Bacteroides thetaiotaomicron BT_3398 (Putative lipoprotein)

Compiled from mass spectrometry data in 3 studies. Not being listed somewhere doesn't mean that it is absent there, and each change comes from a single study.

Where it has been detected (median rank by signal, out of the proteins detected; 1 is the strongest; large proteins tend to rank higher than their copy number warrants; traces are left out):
cultured cells (Bacteroides thetaiotaomicron with Agathobacter rectalis); rank 730 of 2000 (1 study)
cultured cells; rank 740 of 2000 (3 studies, 680 to 1500)

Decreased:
mucin vs glucose as sole carbon source — Bacteroides thetaiotaomicron VPI-5482 cultures in minimal medium — 3.8-fold (n=3)
soy protein vs glucose as sole carbon source — Bacteroides thetaiotaomicron VPI-5482 cultures in minimal medium — 4.8-fold (n=3)
BT1221 (G6PDH) deletion vs wild type — whole cells of Bacteroides thetaiotaomicron VPI-5482 — 2.3-fold (n=6)
rokA (glucokinase) deletion vs wild type — whole cells of Bacteroides thetaiotaomicron VPI-5482 — 1.6-fold (n=5)